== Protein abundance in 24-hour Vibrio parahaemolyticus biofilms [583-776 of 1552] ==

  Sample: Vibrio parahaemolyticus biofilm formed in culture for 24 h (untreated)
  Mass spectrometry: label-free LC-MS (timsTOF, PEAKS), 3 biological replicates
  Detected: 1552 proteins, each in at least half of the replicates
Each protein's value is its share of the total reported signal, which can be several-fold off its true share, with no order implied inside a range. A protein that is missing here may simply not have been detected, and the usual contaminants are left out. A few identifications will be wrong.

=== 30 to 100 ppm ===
  ansA – asparaginase [NZ_MQUE01000017.1_prot_WP_005479567.1_14]
  apbC – iron-sulfur cluster carrier protein ApbC [NZ_MQUE01000017.1_prot_WP_025554228.1_13]
  argR – transcriptional regulator ArgR [NZ_MQUE01000014.1_prot_WP_005430583.1_49]
  aroA – 3-phosphoshikimate 1-carboxyvinyltransferase [NZ_MQUE01000003.1_prot_WP_029803735.1_35]
  aroC – chorismate synthase [NZ_MQUE01000008.1_prot_WP_005457714.1_45]
  aroK – shikimate kinase AroK [NZ_MQUE01000004.1_prot_WP_005381319.1_40]
  arsC – arsenate reductase (glutaredoxin) [NZ_MQUE01000002.1_prot_WP_005494316.1_20]
  bamC – outer membrane protein assembly factor BamC [NZ_MQUE01000002.1_prot_WP_025818647.1_20]
  can – carbonate dehydratase [NZ_MQUE01000002.1_prot_WP_005462578.1_18]
  clpP – ATP-dependent Clp endopeptidase proteolytic subunit ClpP [NZ_MQUE01000003.1_prot_WP_005460620.1_36]
  cmoA – carboxy-S-adenosyl-L-methionine synthase CmoA [NZ_MQUE01000003.1_prot_WP_005457217.1_35]
  cmoB – tRNA 5-methoxyuridine(34)/uridine 5-oxyacetic acid(34) synthase CmoB [NZ_MQUE01000003.1_prot_WP_005483112.1_35]
  cpdB – 2' 3'-cyclic-nucleotide 2'-phosphodiesterase [NZ_MQUE01000014.1_prot_WP_029804470.1_46]
  cydB – cytochrome d ubiquinol oxidase subunit II [NZ_MQUE01000003.1_prot_WP_021822988.1_35]
  cysC – adenylyl-sulfate kinase [NZ_MQUE01000014.1_prot_WP_005454655.1_47]
  djlA – co-chaperone DjlA [NZ_MQUE01000014.1_prot_WP_005459635.1_51]
  dmeF – CDF family Co(II)/Ni(II) efflux transporter DmeF [NZ_MQUE01000019.1_prot_WP_029806564.1_16]
  dsbC – bifunctional protein-disulfide isomerase/oxidoreductase DsbC [NZ_MQUE01000014.1_prot_WP_005497149.1_64]
  dxs – 1-deoxy-D-xylulose-5-phosphate synthase [NZ_MQUE01000023.1_prot_WP_015296331.1_29]
  epd – erythrose-4-phosphate dehydrogenase [NZ_MQUE01000002.1_prot_WP_005461726.1_17]
  era [NZ_MQUE01000002.1_prot_WP_005460684.1_17]
  gcvT – glycine cleavage system aminomethyltransferase GcvT [NZ_MQUE01000015.1_prot_WP_029806123.1_71]
  glgC – glucose-1-phosphate adenylyltransferase [NZ_MQUE01000003.1_prot_WP_005457246.1_35]
  gmk – guanylate kinase [NZ_MQUE01000007.1_prot_WP_005496750.1_44]
  iscX – Fe-S cluster assembly protein IscX [NZ_MQUE01000023.1_prot_WP_005460231.1_30]
  ispE – 4-(cytidine 5'-diphospho)-2-C-methyl-D-erythritol kinase [NZ_MQUE01000023.1_prot_WP_031822869.1_28]
  ispF – 2-C-methyl-D-erythritol 2 4-cyclodiphosphate synthase [NZ_MQUE01000002.1_prot_WP_005380896.1_17]
  katG – catalase/peroxidase HPI [NZ_MQUE01000020.1_prot_WP_029804743.1_26]
  kdsB – 3-deoxy-manno-octulosonate cytidylyltransferase [NZ_MQUE01000003.1_prot_WP_005456221.1_35]
  kdsD – arabinose-5-phosphate isomerase KdsD [NZ_MQUE01000006.1_prot_WP_005484881.1_42]
  lapB – lipopolysaccharide assembly protein LapB [NZ_MQUE01000017.1_prot_WP_005457985.1_13]
  lepB – signal peptidase I [NZ_MQUE01000002.1_prot_WP_029804537.1_17]
  leuA – 2-isopropylmalate synthase [NZ_MQUE01000014.1_prot_WP_005459507.1_51]
  lpcA – D-sedoheptulose 7-phosphate isomerase [NZ_MQUE01000002.1_prot_WP_005457680.1_20]
  lptA – lipopolysaccharide transport periplasmic protein LptA [NZ_MQUE01000006.1_prot_WP_005467803.1_42]
  lpxA – acyl-ACP--UDP-N-acetylglucosamine O-acyltransferase [NZ_MQUE01000002.1_prot_WP_005456706.1_20]
  lrp – leucine-responsive transcriptional regulator Lrp [NZ_MQUE01000003.1_prot_WP_047022953.1_34]
  ltaE – low-specificity L-threonine aldolase [NZ_MQUE01000022.1_prot_WP_005488643.1_26]
  metJ – met regulon transcriptional regulator MetJ [NZ_MQUE01000004.1_prot_WP_025558160.1_40]
  mfd – transcription-repair coupling factor [NZ_MQUE01000003.1_prot_WP_029804272.1_35]
  miaB – tRNA (N6-isopentenyl adenosine(37)-C2)-methylthiotransferase MiaB [NZ_MQUE01000023.1_prot_WP_005496209.1_29]
  msbA – lipid A ABC transporter ATP-binding protein/permease MsbA [NZ_MQUE01000003.1_prot_WP_015296464.1_35]
  mukF – chromosome partition protein MukF [NZ_MQUE01000003.1_prot_WP_029805478.1_35]
  murA – UDP-N-acetylglucosamine 1-carboxyvinyltransferase [NZ_MQUE01000006.1_prot_WP_005455110.1_42]
  murF – UDP-N-acetylmuramoyl-tripeptide--D-alanyl-D-alanine ligase [NZ_MQUE01000014.1_prot_WP_025637259.1_59]
  mutT – 8-oxo-dGTP diphosphatase MutT [NZ_MQUE01000014.1_prot_WP_005461225.1_60]
  nagB – glucosamine-6-phosphate deaminase [NZ_MQUE01000016.1_prot_WP_005464933.1_11]
  nagE – N-acetylglucosamine-specific PTS transporter subunit IIBC [NZ_MQUE01000003.1_prot_WP_005454584.1_37]
  nagK – N-acetylglucosamine kinase [NZ_MQUE01000001.1_prot_WP_005495063.1_10]
  nagZ – beta-N-acetylhexosaminidase [NZ_MQUE01000014.1_prot_WP_005497202.1_67]
  ndk – nucleoside-diphosphate kinase [NZ_MQUE01000023.1_prot_WP_005460254.1_30]
  nhaB – Na(+)/H(+) antiporter NhaB [NZ_MQUE01000017.1_prot_WP_005461506.1_13]
  NZ_MQUE01000001.1_prot_WP_005453913.1_11 – ABC-F family ATPase
  NZ_MQUE01000001.1_prot_WP_005454910.1_55 – TerB family tellurite resistance protein
  NZ_MQUE01000001.1_prot_WP_005477663.1_13 – FNR family transcription factor
  NZ_MQUE01000001.1_prot_WP_017448550.1_13 – extracellular solute-binding protein
  NZ_MQUE01000001.1_prot_WP_020840658.1_89 – riboflavin synthase
  NZ_MQUE01000001.1_prot_WP_024703673.1_11 – molecular chaperone
  NZ_MQUE01000001.1_prot_WP_025503774.1_12 – formate dehydrogenase subunit alpha
  NZ_MQUE01000001.1_prot_WP_025818333.1_19 – class I SAM-dependent methyltransferase
  NZ_MQUE01000001.1_prot_WP_029804052.1_10 – bifunctional molybdopterin-guanine dinucleotide biosynthesis adaptor protein MobB/molybdopterin molybdotransferase MoeA
  NZ_MQUE01000001.1_prot_WP_029804206.1_50 – hsp70 family protein
  NZ_MQUE01000001.1_prot_WP_029804220.1_64 – FMN-dependent NADH-azoreductase
  NZ_MQUE01000001.1_prot_WP_029805045.1_16 – DUF3466 family protein
  NZ_MQUE01000002.1_prot_1950 – DeoR/GlpR family transcriptional regulator
  NZ_MQUE01000002.1_prot_WP_005391765.1_19 – YaeP family protein
  NZ_MQUE01000002.1_prot_WP_005456580.1_19 – NADH:ubiquinone reductase (Na(+)-transporting) subunit B
  NZ_MQUE01000002.1_prot_WP_025522552.1_20 – DUF2066 domain-containing protein
  NZ_MQUE01000002.1_prot_WP_029806070.1_18 – insulinase family protein
  NZ_MQUE01000003.1_prot_WP_005454586.1_37 – ROK family protein
  NZ_MQUE01000003.1_prot_WP_005456243.1_35 – YcfL family protein
  NZ_MQUE01000003.1_prot_WP_005461138.1_35 – CBS domain-containing protein
  NZ_MQUE01000003.1_prot_WP_005480742.1_32 – succinylglutamate desuccinylase
  NZ_MQUE01000003.1_prot_WP_005483532.1_33 – OmpA family protein
  NZ_MQUE01000003.1_prot_WP_005495851.1_35 – inactive transglutaminase family protein
  NZ_MQUE01000003.1_prot_WP_029804929.1_32 – M20/M25/M40 family metallo-hydrolase
  NZ_MQUE01000003.1_prot_WP_029805673.1_33 – NAD-dependent malic enzyme
  NZ_MQUE01000003.1_prot_WP_029806111.1_34 – methyl-accepting chemotaxis protein
  NZ_MQUE01000003.1_prot_WP_029806678.1_35 – zinc/cadmium/mercury/lead-transporting ATPase
  NZ_MQUE01000004.1_prot_WP_005395734.1_40 – PadR family transcriptional regulator
  NZ_MQUE01000004.1_prot_WP_005455819.1_40 – TIGR04219 family outer membrane beta-barrel protein
  NZ_MQUE01000004.1_prot_WP_015297397.1_40 – redoxin family protein
  NZ_MQUE01000006.1_prot_WP_005455109.1_42 – 1-acylglycerol-3-phosphate O-acyltransferase
  NZ_MQUE01000006.1_prot_WP_005481006.1_42 – MSHA biogenesis protein MshK
  NZ_MQUE01000007.1_prot_WP_005456848.1_43 – SCP2 domain-containing protein
  NZ_MQUE01000007.1_prot_WP_029803640.1_44 – porin family protein
  NZ_MQUE01000007.1_prot_WP_029804596.1_44 – glycosyltransferase family 9 protein
  NZ_MQUE01000007.1_prot_WP_029804909.1_43 – bifunctional 4-hydroxy-2-oxoglutarate aldolase/2-dehydro-3-deoxy-phosphogluconate aldolase
  NZ_MQUE01000007.1_prot_WP_029806700.1_43 – 23S rRNA (adenine(2030)-N(6))-methyltransferase RlmJ
  NZ_MQUE01000008.1_prot_WP_005457755.1_45 – protein phosphatase CheZ
  NZ_MQUE01000008.1_prot_WP_005479532.1_45 – YfcL family protein
  NZ_MQUE01000008.1_prot_WP_017447791.1_45 – chemotaxis response regulator protein-glutamate methylesterase
  NZ_MQUE01000014.1_prot_WP_005455434.1_55 – SH3 domain-containing protein
  NZ_MQUE01000014.1_prot_WP_005459389.1_63 – sodium:alanine symporter family protein
  NZ_MQUE01000014.1_prot_WP_029804729.1_65 – thymidylate synthase
  NZ_MQUE01000015.1_prot_WP_005460998.1_80 – HlyU family transcriptional regulator
  NZ_MQUE01000015.1_prot_WP_025535331.1_83 – FAD-dependent oxidoreductase
  NZ_MQUE01000016.1_prot_WP_005462954.1_87 – phosphate ABC transporter substrate-binding protein
  NZ_MQUE01000016.1_prot_WP_005499754.1_87 – DEAD/DEAH box helicase
  NZ_MQUE01000016.1_prot_WP_025634365.1_11 – Cof-type HAD-IIB family hydrolase
  NZ_MQUE01000016.1_prot_WP_029803559.1_98 – DUF2057 domain-containing protein
  NZ_MQUE01000016.1_prot_WP_049874829.1_86 – BatD family protein
  NZ_MQUE01000016.1_prot_WP_139344274.1_12 – biotin/lipoyl-binding protein
  NZ_MQUE01000017.1_prot_WP_005461733.1_14 – NAD(P)H nitroreductase
  NZ_MQUE01000017.1_prot_WP_021448871.1_12 – CinA family nicotinamide mononucleotide deamidase-related protein
  NZ_MQUE01000017.1_prot_WP_025502101.1_14 – hypothetical protein
  NZ_MQUE01000017.1_prot_WP_025526653.1_13 – SEC-C domain-containing protein
  NZ_MQUE01000017.1_prot_WP_029803698.1_12 – TolC family protein
  NZ_MQUE01000017.1_prot_WP_029804900.1_13 – ABC transporter substrate-binding protein
  NZ_MQUE01000017.1_prot_WP_029806860.1_14 – SDR family oxidoreductase
  NZ_MQUE01000018.1_prot_WP_005438378.1_15 – transcriptional regulator
  NZ_MQUE01000018.1_prot_WP_005456944.1_14 – TetR/AcrR family transcriptional regulator
  NZ_MQUE01000018.1_prot_WP_005468384.1_15 – phosphoglycolate phosphatase
  NZ_MQUE01000019.1_prot_WP_005485131.1_17 – cytidine/deoxycytidylate deaminase family protein
  NZ_MQUE01000020.1_prot_WP_005459700.1_23 – universal stress protein
  NZ_MQUE01000020.1_prot_WP_005464155.1_22 – copper resistance protein NlpE
  NZ_MQUE01000020.1_prot_WP_005467110.1_20 – YibL family ribosome-associated protein
  NZ_MQUE01000020.1_prot_WP_005481466.1_22 – DUF3012 domain-containing protein
  NZ_MQUE01000020.1_prot_WP_005482641.1_24 – phospho-sugar mutase
  NZ_MQUE01000020.1_prot_WP_015312995.1_23 – methyl-accepting chemotaxis protein
  NZ_MQUE01000020.1_prot_WP_020841689.1_20 – glycerophosphoryl diester phosphodiesterase
  NZ_MQUE01000020.1_prot_WP_021487104.1_24 – GTP-binding protein
  NZ_MQUE01000020.1_prot_WP_029806937.1_24 – FKBP-type peptidyl-prolyl cis-trans isomerase
  NZ_MQUE01000023.1_prot_WP_005456001.1_29 – NCS2 family permease
  NZ_MQUE01000023.1_prot_WP_005462297.1_28 – chemotaxis protein CheV
  NZ_MQUE01000023.1_prot_WP_005483039.1_29 – riboflavin synthase
  NZ_MQUE01000023.1_prot_WP_017448766.1_28 – protein-glutamate O-methyltransferase
  NZ_MQUE01000024.1_prot_WP_005458048.1_31 – hypothetical protein
  NZ_MQUE01000024.1_prot_WP_005458057.1_30 – methyl-accepting chemotaxis protein
  NZ_MQUE01000024.1_prot_WP_005458812.1_31 – serine transporter
  NZ_MQUE01000024.1_prot_WP_025625995.1_30 – MBL fold metallo-hydrolase
  NZ_MQUE01000024.1_prot_WP_029806685.1_31 – hypothetical protein
  NZ_MQUE01000027.1_prot_WP_005456452.1_31 – hemolysin family protein
  NZ_MQUE01000032.1_prot_WP_005454748.1_37 – thiol:disulfide interchange protein DsbA/DsbL
  NZ_MQUE01000034.1_prot_WP_005463060.1_38 – TetR/AcrR family transcriptional regulator
  NZ_MQUE01000035.1_prot_WP_005478981.1_39 – Cof-type HAD-IIB family hydrolase
  NZ_MQUE01000035.1_prot_WP_025522962.1_39 – uroporphyrinogen-III C-methyltransferase
  NZ_MQUE01000035.1_prot_WP_029853553.1_39 – membrane protein
  NZ_MQUE01000044.1_prot_WP_005461710.1_41 – YggS family pyridoxal phosphate-dependent enzyme
  NZ_MQUE01000044.1_prot_WP_005461717.1_41 – YqgE/AlgH family protein
  pdxA – 4-hydroxythreonine-4-phosphate dehydrogenase PdxA [NZ_MQUE01000014.1_prot_WP_029805068.1_51]
  pepB – aminopeptidase PepB [NZ_MQUE01000023.1_prot_WP_005460223.1_30]
  phoB – phosphate regulon transcriptional regulator PhoB [NZ_MQUE01000023.1_prot_WP_005460184.1_30]
  ppa – inorganic diphosphatase [NZ_MQUE01000014.1_prot_WP_005454643.1_48]
  pqiB – intermembrane transport protein PqiB [NZ_MQUE01000017.1_prot_WP_005457973.1_12]
  proB – glutamate 5-kinase [NZ_MQUE01000023.1_prot_WP_005483011.1_29]
  proC – pyrroline-5-carboxylate reductase [NZ_MQUE01000044.1_prot_WP_005482485.1_41]
  pssA – CDP-diacylglycerol--serine O-phosphatidyltransferase [NZ_MQUE01000048.1_prot_WP_015297461.1_41]
  pth – aminoacyl-tRNA hydrolase [NZ_MQUE01000023.1_prot_WP_005496173.1_28]
  purE – 5-(carboxyamino)imidazole ribonucleotide mutase [NZ_MQUE01000032.1_prot_WP_005497410.1_37]
  purF – amidophosphoribosyltransferase [NZ_MQUE01000008.1_prot_WP_005484378.1_45]
  pyrI – aspartate carbamoyltransferase regulatory subunit [NZ_MQUE01000006.1_prot_WP_005455107.1_42]
  queA – tRNA preQ1(34) S-adenosylmethionine ribosyltransferase-isomerase QueA [NZ_MQUE01000023.1_prot_WP_005460177.1_30]
  queF – NADPH-dependent 7-cyano-7-deazaguanine reductase QueF [NZ_MQUE01000023.1_prot_WP_029804599.1_29]
  recJ – single-stranded-DNA-specific exonuclease RecJ [NZ_MQUE01000014.1_prot_WP_025534797.1_64]
  relA – GTP diphosphokinase [NZ_MQUE01000002.1_prot_WP_077345659.1_17]
  rep – DNA helicase Rep [NZ_MQUE01000007.1_prot_WP_005455214.1_43]
  rfbA – glucose-1-phosphate thymidylyltransferase RfbA [NZ_MQUE01000007.1_prot_WP_020839965.1_44]
  rfbB – dTDP-glucose 4 6-dehydratase [NZ_MQUE01000007.1_prot_WP_021451723.1_44]
  rnc – ribonuclease III [NZ_MQUE01000002.1_prot_WP_005460683.1_17]
  rng – ribonuclease G [NZ_MQUE01000006.1_prot_WP_005461826.1_42]
  rnk – nucleoside diphosphate kinase regulator [NZ_MQUE01000015.1_prot_WP_029805895.1_86]
  rpmI – 50S ribosomal protein L35 [NZ_MQUE01000003.1_prot_WP_005462620.1_33]
  rpsP – 30S ribosomal protein S16 [NZ_MQUE01000002.1_prot_WP_005379962.1_18]
  rraB – ribonuclease E inhibitor RraB [NZ_MQUE01000006.1_prot_WP_029806146.1_42]
  rsmA – 16S rRNA (adenine(1518)-N(6)/adenine(1519)-N(6))-dimethyltransferase RsmA [NZ_MQUE01000014.1_prot_WP_029805067.1_51]
  rsmB – 16S rRNA (cytosine(967)-C(5))-methyltransferase RsmB [NZ_MQUE01000032.1_prot_WP_029804726.1_37]
  rsmI – 16S rRNA (cytidine(1402)-2'-O)-methyltransferase [NZ_MQUE01000014.1_prot_WP_005497083.1_58]
  rsxC – electron transport complex subunit RsxC [NZ_MQUE01000017.1_prot_WP_061064927.1_13]
  secY – preprotein translocase subunit SecY [NZ_MQUE01000014.1_prot_WP_005481401.1_45]
  spoT – bifunctional GTP diphosphokinase/guanosine-3' 5'-bis pyrophosphate 3'-pyrophosphohydrolase [NZ_MQUE01000007.1_prot_WP_005459012.1_44]
  sppA – signal peptide peptidase SppA [NZ_MQUE01000017.1_prot_WP_005461788.1_14]
  srmB – ATP-dependent RNA helicase SrmB [NZ_MQUE01000014.1_prot_WP_005479730.1_63]
  surA – peptidylprolyl isomerase SurA [NZ_MQUE01000014.1_prot_WP_029805069.1_51]
  tet(35) – tetracycline efflux Na+/H+ antiporter family transporter Tet(35) [NZ_MQUE01000003.1_prot_WP_005460042.1_34]
  thrC – threonine synthase [NZ_MQUE01000014.1_prot_WP_029806016.1_63]
  tmk – dTMP kinase [NZ_MQUE01000017.1_prot_WP_020841031.1_13]
  torA – trimethylamine-N-oxide reductase TorA [NZ_MQUE01000003.1_prot_WP_005462326.1_34]
  trmB – tRNA (guanosine(46)-N7)-methyltransferase TrmB [NZ_MQUE01000044.1_prot_WP_025510552.1_41]
  trmL – tRNA (uridine(34)/cytosine(34)/5-carboxymethylaminomethyluridine(34)-2'-O)-methyltransferase TrmL [NZ_MQUE01000018.1_prot_WP_005460447.1_14]
  trpA – tryptophan synthase subunit alpha [NZ_MQUE01000017.1_prot_WP_029804410.1_12]
  trpB – tryptophan synthase subunit beta [NZ_MQUE01000017.1_prot_WP_005465096.1_12]
  trpS – tryptophan--tRNA ligase [NZ_MQUE01000018.1_prot_WP_005468382.1_15]
  truB – tRNA pseudouridine(55) synthase TruB [NZ_MQUE01000002.1_prot_WP_005456111.1_18]
  truD – tRNA pseudouridine(13) synthase TruD [NZ_MQUE01000002.1_prot_WP_029804969.1_17]
  ubiD – 4-hydroxy-3-polyprenylbenzoate decarboxylase [NZ_MQUE01000028.1_prot_WP_029805752.1_31]
  ubiG – bifunctional 2-polyprenyl-6-hydroxyphenol methylase/3-demethylubiquinol 3-O-methyltransferase UbiG [NZ_MQUE01000017.1_prot_WP_025535381.1_12]
  ubiH – 2-octaprenyl-6-methoxyphenyl hydroxylase [NZ_MQUE01000002.1_prot_WP_025606734.1_17]
  uvrD – DNA helicase II [NZ_MQUE01000028.1_prot_WP_029806426.1_31]
  vmeV – multidrug efflux RND transporter permease subunit VmeV [NZ_MQUE01000015.1_prot_WP_029806527.1_71]
  vpsR – cyclic-di-GMP-binding transcriptional regulator VpsR [NZ_MQUE01000014.1_prot_WP_005487664.1_64]
  xthA – exodeoxyribonuclease III [NZ_MQUE01000003.1_prot_WP_029803726.1_35]
  yhbY – ribosome assembly RNA-binding protein YhbY [NZ_MQUE01000002.1_prot_WP_005380066.1_18]
  yihA – ribosome biogenesis GTP-binding protein YihA/YsxC [NZ_MQUE01000007.1_prot_WP_005456829.1_43]